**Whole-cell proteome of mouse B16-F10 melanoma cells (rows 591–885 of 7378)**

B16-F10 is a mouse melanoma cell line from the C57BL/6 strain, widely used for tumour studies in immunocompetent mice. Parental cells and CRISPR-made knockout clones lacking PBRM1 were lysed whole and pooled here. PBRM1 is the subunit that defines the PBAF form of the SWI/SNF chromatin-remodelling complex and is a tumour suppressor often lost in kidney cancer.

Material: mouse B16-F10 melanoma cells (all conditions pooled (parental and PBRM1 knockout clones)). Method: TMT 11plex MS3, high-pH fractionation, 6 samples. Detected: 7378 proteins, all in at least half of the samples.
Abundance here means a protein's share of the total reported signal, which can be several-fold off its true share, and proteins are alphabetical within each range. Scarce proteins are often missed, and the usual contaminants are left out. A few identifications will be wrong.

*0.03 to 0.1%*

| gene name | protein |
| --- | --- |
| Abcd3 | ATP-binding cassette sub-family D member 3 |
| Acadvl | Very long-chain specific acyl-CoA dehydrogenase, mitochondrial |
| Acot7 | Cytosolic acyl coenzyme A thioester hydrolase |
| Actr2 | Actin-related protein 2 |
| Aifm1 | Apoptosis-inducing factor 1, mitochondrial |
| Akap12 | A-kinase anchor protein 12 |
| Aldh9a1 | 4-trimethylaminobutyraldehyde dehydrogenase |
| Ankfy1 | Rabankyrin-5 |
| Ankrd17 | Ankyrin repeat domain-containing protein 17 |
| Ap1g1 | AP-1 complex subunit gamma-1 |
| Ap2b1 | AP-2 complex subunit beta |
| Apeh | Acylamino-acid-releasing enzyme |
| Arhgdib | Rho GDP-dissociation inhibitor 2 |
| Arhgef1 | Rho guanine nucleotide exchange factor 1 |
| Asl | Argininosuccinate lyase |
| Atad1 | Outer mitochondrial transmembrane helix translocase |
| Atad2 | ATPase family AAA domain-containing protein 2 |
| Atm | Serine-protein kinase ATM |
| Atp13a1 | Endoplasmic reticulum transmembrane helix translocase |
| Atp5f1c | ATP synthase F(1) complex subunit gamma, mitochondrial |
| Atp6v1a | V-type proton ATPase catalytic subunit A |
| Bcap31 | B-cell receptor-associated protein 31 |
| Bop1 | Ribosome biogenesis protein BOP1 |
| Bpnt1 | 3'(2'),5'-bisphosphate nucleotidase 1 |
| Cand2 | Cullin-associated NEDD8-dissociated protein 2 |
| Capn2 | Calpain-2 catalytic subunit |
| Cast | Calpastatin |
| Cc2d1b | Coiled-coil and C2 domain-containing protein 1B |
| Ccar2 | Cell cycle and apoptosis regulator protein 2 |
| Cdc27 | Cell division cycle protein 27 homolog |
| Cdc42 | Cell division control protein 42 homolog |
| Cherp | Calcium homeostasis endoplasmic reticulum protein |
| Clasp1 | CLIP-associating protein 1 |
| Clasp2 | CLIP-associating protein 2 |
| Clic1 | Chloride intracellular channel protein 1 |
| Cnn2 | Calponin-2 |
| Cnn3 | Calponin-3 |
| Cops4 | COP9 signalosome complex subunit 4 |
| Coro1c | Coronin-1C |
| Csnk2a1 | Casein kinase II subunit alpha |
| Ctps1 | CTP synthase 1 |
| Ctr9 | RNA polymerase-associated protein CTR9 homolog |
| Cul3 | Cullin-3 |
| Cul5 | Cullin-5 |
| Ddost | Dolichyl-diphosphooligosaccharide--protein glycosyltransferase 48 kDa subunit |
| Ddx27 | Probable ATP-dependent RNA helicase DDX27 |
| Dek | Protein DEK |
| Dhx29 | ATP-dependent RNA helicase DHX29 |
| Dip2b | Disco-interacting protein 2 homolog B |
| Dnajc2 | DnaJ homolog subfamily C member 2 |
| Dock1 | Dedicator of cytokinesis protein 1 |
| Dstn | Destrin |
| Echs1 | Enoyl-CoA hydratase, mitochondrial |
| Edc4 | Enhancer of mRNA-decapping protein 4 |
| Efl1 | Elongation factor-like GTPase 1 |
| Ehd4 | EH domain-containing protein 4 |
| Eif4a3 | Eukaryotic initiation factor 4A-III |
| Eif4b | Eukaryotic translation initiation factor 4B |
| Eif5 | Eukaryotic translation initiation factor 5 |
| Erc1 | ELKS/Rab6-interacting/CAST family member 1 |
| Etfa | Electron transfer flavoprotein subunit alpha, mitochondrial |
| Etfdh | Electron transfer flavoprotein-ubiquinone oxidoreductase, mitochondrial |
| Fbl | rRNA 2'-O-methyltransferase fibrillarin |
| Fermt2 | Fermitin family homolog 2 |
| Fkbp15 | FK506-binding protein 15 |
| Fkbp3 | Peptidyl-prolyl cis-trans isomerase FKBP3 |
| Fkbp5 | Peptidyl-prolyl cis-trans isomerase FKBP5 |
| Fkbp9 | Peptidyl-prolyl cis-trans isomerase FKBP9 |
| Ftsj3 | pre-rRNA 2'-O-ribose RNA methyltransferase FTSJ3 |
| Ganab | Neutral alpha-glucosidase AB |
| Gcc2 | GRIP and coiled-coil domain-containing protein 2 |
| Gdi2 | Rab GDP dissociation inhibitor beta |
| Gfm1 | Elongation factor G, mitochondrial |
| Gls | Glutaminase kidney isoform, mitochondrial |
| Gmds | GDP-mannose 4,6 dehydratase |
| Gpd2 | Glycerol-3-phosphate dehydrogenase, mitochondrial |
| Gtf3c1 | General transcription factor 3C polypeptide 1 |
| H1-2 | Histone H1.2 |
| Hadhb | Trifunctional enzyme subunit beta, mitochondrial |
| Hars1 | Histidine--tRNA ligase, cytoplasmic |
| Hells | Lymphocyte-specific helicase |
| Hnrnpll | Heterogeneous nuclear ribonucleoprotein L-like |
| Htt | Huntingtin |
| Iars2 | Isoleucine--tRNA ligase, mitochondrial |
| Idh1 | Isocitrate dehydrogenase [NADP] cytoplasmic |
| Idh2 | Isocitrate dehydrogenase [NADP], mitochondrial |
| Ilf2 | Interleukin enhancer-binding factor 2 |
| Ints1 | Integrator complex subunit 1 |
| Itgb1 | Integrin beta-1 |
| Kif11 | Kinesin-like protein KIF11 |
| Klc1 | Kinesin light chain 1 |
| Lima1 | LIM domain and actin-binding protein 1 |
| Lims1 | LIM and senescent cell antigen-like-containing domain protein 1 |
| Lmnb2 | Lamin-B2 |
| Lrrfip1 | Leucine-rich repeat flightless-interacting protein 1 |
| Luc7l3 | Luc7-like protein 3 |
| Lyar | Cell growth-regulating nucleolar protein |
| Magohb | Protein mago nashi homolog 2 |
| Mapre1 | Microtubule-associated protein RP/EB family member 1 |
| Mat2a | S-adenosylmethionine synthase isoform type-2 |
| Metap2 | Methionine aminopeptidase 2 |
| Mms19 | MMS19 nucleotide excision repair protein homolog |
| Mmut | Methylmalonyl-CoA mutase, mitochondrial |
| Mprip | Myosin phosphatase Rho-interacting protein |
| Msh2 | DNA mismatch repair protein Msh2 |
| Mta1 | Metastasis-associated protein MTA1 |
| Mvp | Major vault protein |
| Nampt | Nicotinamide phosphoribosyltransferase |
| Nap1l1 | Nucleosome assembly protein 1-like 1 |
| Nat10 | RNA cytidine acetyltransferase |
| Ndufa4 | Cytochrome c oxidase subunit NDUFA4 |
| Nemf | Ribosome quality control complex subunit NEMF |
| Nf1 | Neurofibromin |
| Niban2 | Protein Niban 2 |
| Nomo1 | BOS complex subunit NOMO1 |
| Nploc4 | Nuclear protein localization protein 4 homolog |
| Nqo1 | NAD(P)H dehydrogenase [quinone] 1 |
| Nucb1 | Nucleobindin-1 |
| Nudcd1 | NudC domain-containing protein 1 |
| Nufip2 | FMR1-interacting protein NUFIP2 |
| Nup107 | Nuclear pore complex protein Nup107 |
| Nup188 | Nucleoporin NUP188 |
| Nup210 | Nuclear pore membrane glycoprotein 210 |
| Nup50 | Nuclear pore complex protein Nup50 |
| Nvl | Nuclear valosin-containing protein-like |
| Ogt | UDP-N-acetylglucosamine--peptide N-acetylglucosaminyltransferase 110 kDa subunit |
| Oxct1 | Succinyl-CoA:3-ketoacid coenzyme A transferase 1, mitochondrial |
| Pacsin2 | Protein kinase C and casein kinase substrate in neurons protein 2 |
| Pak2 | Serine/threonine-protein kinase PAK 2 |
| Papola | Poly(A) polymerase alpha |
| Park7 | Parkinson disease protein 7 homolog |
| Parn | Poly(A)-specific ribonuclease PARN |
| Pck2 | Phosphoenolpyruvate carboxykinase [GTP], mitochondrial |
| Pcnt | Pericentrin |
| Pdap1 | 28 kDa heat- and acid-stable phosphoprotein |
| Pdha1 | Pyruvate dehydrogenase E1 component subunit alpha, somatic form, mitochondrial |
| Pdhb | Pyruvate dehydrogenase E1 component subunit beta, mitochondrial |
| Pfkm | ATP-dependent 6-phosphofructokinase, muscle type |
| Plod2 | Procollagen-lysine,2-oxoglutarate 5-dioxygenase 2 |
| Pmpca | Mitochondrial-processing peptidase subunit alpha |
| Polr2b | DNA-directed RNA polymerase II subunit RPB2 |
| Ppp1r12a | Protein phosphatase 1 regulatory subunit 12A |
| Ppp6r3 | Serine/threonine-protein phosphatase 6 regulatory subunit 3 |
| Prdx3 | Thioredoxin-dependent peroxide reductase, mitochondrial |
| Prkar1a | cAMP-dependent protein kinase type I-alpha regulatory subunit |
| Prmt5 | Protein arginine N-methyltransferase 5 |
| Prpf19 | Pre-mRNA-processing factor 19 |
| Prpf4 | U4/U6 small nuclear ribonucleoprotein Prp4 |
| Prpf40a | Pre-mRNA-processing factor 40 homolog A |
| Psmd4 | 26S proteasome non-ATPase regulatory subunit 4 |
| Psme1 | Proteasome activator complex subunit 1 |
| Ptbp1 | Polypyrimidine tract-binding protein 1 |
| Ptpa | Serine/threonine-protein phosphatase 2A activator |
| Puf60 | Poly(U)-binding-splicing factor PUF60 |
| Pygb | Glycogen phosphorylase, brain form |
| Rab3gap2 | Rab3 GTPase-activating protein non-catalytic subunit |
| Rabgap1 | Rab GTPase-activating protein 1 |
| Rac1 | Ras-related C3 botulinum toxin substrate 1 |
| Rap1gds1 | Rap1 GTPase-GDP dissociation stimulator 1 |
| Rars2 | Probable arginine--tRNA ligase, mitochondrial |
| Rbm12 | RNA-binding protein 12 |
| Rbm14 | RNA-binding protein 14 |
| Rbm25 | RNA-binding protein 25 |
| Rbm26 | RNA-binding protein 26 |
| Rbm39 | RNA-binding protein 39 |
| Rnf213 | E3 ubiquitin-protein ligase RNF213 |
| Rnh1 | Ribonuclease inhibitor |
| Rpa1 | Replication protein A 70 kDa DNA-binding subunit |
| Rpap3 | RNA polymerase II-associated protein 3 |
| Rpl10 | Large ribosomal subunit protein uL16 |
| Rpl21 | Large ribosomal subunit protein eL21 |
| Rpl27a | Large ribosomal subunit protein uL15 |
| Rpl28 | Large ribosomal subunit protein eL28 |
| Rpl29 | Large ribosomal subunit protein eL29 |
| Rpl32 | Large ribosomal subunit protein eL32 |
| Rpl34 | Large ribosomal subunit protein eL34 |
| Rps12 | Small ribosomal subunit protein eS12 |
| Rps15a | Small ribosomal subunit protein uS8 |
| Rps23 | Small ribosomal subunit protein uS12 |
| Rps6ka3 | Ribosomal protein S6 kinase alpha-3 |
| Rsu1 | Ras suppressor protein 1 |
| Samhd1 | Deoxynucleoside triphosphate triphosphohydrolase SAMHD1 |
| Samm50 | Sorting and assembly machinery component 50 homolog |
| Sbds | Ribosome maturation protein SBDS |
| Scfd1 | Sec1 family domain-containing protein 1 |
| Sec23ip | SEC23-interacting protein |
| Sf3a3 | Splicing factor 3A subunit 3 |
| Sh3gl1 | Endophilin-A2 |
| Shmt2 | Serine hydroxymethyltransferase, mitochondrial |
| Slc25a4 | ADP/ATP translocase 1 |
| Slc38a1 | Sodium-coupled neutral amino acid symporter 1 |
| Slk | STE20-like serine/threonine-protein kinase |
| Smarca4 | SWI/SNF-related matrix-associated actin-dependent regulator of chromatin subfamily A member 4 |
| Smarcc1 | SWI/SNF complex subunit SMARCC1 |
| Smu1 | WD40 repeat-containing protein SMU1 |
| Snx5 | Sorting nexin-5 |
| Snx6 | Sorting nexin-6 |
| Spr | Sepiapterin reductase |
| Srm | Spermidine synthase |
| Srprb | Signal recognition particle receptor subunit beta |
| Stau1 | Double-stranded RNA-binding protein Staufen homolog 1 |
| Supt6h | Transcription elongation factor SPT6 |
| Swap70 | Switch-associated protein 70 |
| Tardbp | TAR DNA-binding protein 43 |
| Tax1bp1 | Tax1-binding protein 1 homolog |
| Tbcd | Tubulin-specific chaperone D |
| Tcerg1 | Transcription elongation regulator 1 |
| Tnpo3 | Transportin-3 |
| Tpm4 | Tropomyosin alpha-4 chain |
| Trio | Triple functional domain protein |
| Txlna | Alpha-taxilin |
| Txn | Thioredoxin |
| Txndc5 | Thioredoxin domain-containing protein 5 |
| Ubap2 | Ubiquitin-associated protein 2 |
| Ube2n | Ubiquitin-conjugating enzyme E2 N |
| Ube3a | Ubiquitin-protein ligase E3A |
| Ufl1 | E3 UFM1-protein ligase 1 |
| Unc45a | Protein unc-45 homolog A |
| Uqcrc1 | Cytochrome b-c1 complex subunit 1, mitochondrial |
| Usp14 | Ubiquitin carboxyl-terminal hydrolase 14 |
| Usp24 | Ubiquitin carboxyl-terminal hydrolase 24 |
| Usp34 | Ubiquitin carboxyl-terminal hydrolase 34 |
| Usp4 | Ubiquitin carboxyl-terminal hydrolase 4 |
| Usp7 | Ubiquitin carboxyl-terminal hydrolase 7 |
| Utp14a | U3 small nucleolar RNA-associated protein 14 homolog A |
| Utp4 | U3 small nucleolar RNA-associated protein 4 homolog |
| Vdac3 | Non-selective voltage-gated ion channel VDAC3 |
| Vwa8 | von Willebrand factor A domain-containing protein 8 |
| Washc5 | WASH complex subunit 5 |
| Wdr11 | WD repeat-containing protein 11 |
| Wdr3 | WD repeat-containing protein 3 |
| Wnk1 | Serine/threonine-protein kinase WNK1 |
| Xrn2 | 5'-3' exoribonuclease 2 |
| Ylpm1 | YLP motif-containing protein 1 |
| Ywhag | 14-3-3 protein gamma |
| Ywhah | 14-3-3 protein eta |
| Ywhaq | 14-3-3 protein theta |
| Zeb2 | Zinc finger E-box-binding homeobox 2 |

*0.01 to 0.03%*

| gene name | description |
| --- | --- |
| Acsl1 | Long-chain-fatty-acid--CoA ligase 1 |
| Adsl | Adenylosuccinate lyase |
| Adss2 | Adenylosuccinate synthetase isozyme 2 |
| Ap2m1 | AP-2 complex subunit mu |
| Arid1a | AT-rich interactive domain-containing protein 1A |
| Atp6v1e1 | V-type proton ATPase subunit E 1 |
| Atp6v1h | V-type proton ATPase subunit H |
| Bod1l | Biorientation of chromosomes in cell division protein 1-like 1 |
| Cd2ap | CD2-associated protein |
| Cdc37 | Hsp90 co-chaperone Cdc37 |
| Cenpe | Centromere-associated protein E |
| Cobll1 | Cordon-bleu protein-like 1 |
| Dab2 | Disabled homolog 2 |
| Dctn2 | Dynactin subunit 2 |
| Ddx24 | ATP-dependent RNA helicase DDX24 |
| Dnajc8 | DnaJ homolog subfamily C member 8 |
| Eif3m | Eukaryotic translation initiation factor 3 subunit M |
| Elac2 | Zinc phosphodiesterase ELAC protein 2 |
| Etfb | Electron transfer flavoprotein subunit beta |
| Gatad2a | Transcriptional repressor p66 alpha |
| Glud1 | Glutamate dehydrogenase 1, mitochondrial |
| Hmga1 | High mobility group protein HMG-I/HMG-Y |
| Hmmr | Hyaluronan mediated motility receptor |
| Hspa14 | Heat shock 70 kDa protein 14 |
| Inf2 | Inverted formin-2 |
| Maoa | Amine oxidase [flavin-containing] A |
| Mrpl12 | Large ribosomal subunit protein bL12m |
| Mta2 | Metastasis-associated protein MTA2 |
| Ncaph | Condensin complex subunit 2 |
| Nherf1 | Na(+)/H(+) exchange regulatory cofactor NHE-RF1 |
| Pak1ip1 | p21-activated protein kinase-interacting protein 1 |
| Pakap | PALM2-AKAP2 fusion protein |
| Pals2 | Protein PALS2 |
| Parp3 | Protein mono-ADP-ribosyltransferase PARP3 |
| Pfdn2 | Prefoldin subunit 2 |
| Pgm2 | Phosphopentomutase |
| Prdx2 | Peroxiredoxin-2 |
| Prmt3 | Protein arginine N-methyltransferase 3 |
| Prpf3 | U4/U6 small nuclear ribonucleoprotein Prp3 |
| Ptcd3 | Small ribosomal subunit protein mS39 |
| Ptpn1 | Tyrosine-protein phosphatase non-receptor type 1 |
| Rab14 | Ras-related protein Rab-14 |
| Rock1 | Rho-associated protein kinase 1 |
| Rpl35a | Large ribosomal subunit protein eL33 |
| Rps17 | Small ribosomal subunit protein eS17 |
| Rtkn | Rhotekin |
| Scp2 | Sterol carrier protein 2 |
| Scrib | Protein scribble homolog |
| Stat3 | Signal transducer and activator of transcription 3 |
| Suclg1 | Succinate--CoA ligase [ADP/GDP-forming] subunit alpha, mitochondrial |
| Tanc1 | Protein TANC1 |
| Tcea1 | Transcription elongation factor A protein 1 |
| Tnks1bp1 | 182 kDa tankyrase-1-binding protein |
| Tpt1 | Translationally-controlled tumor protein |
| U2surp | U2 snRNP-associated SURP motif-containing protein |
| Ufd1 | Ubiquitin recognition factor in ER-associated degradation protein 1 |
| Wapl | Wings apart-like protein homolog |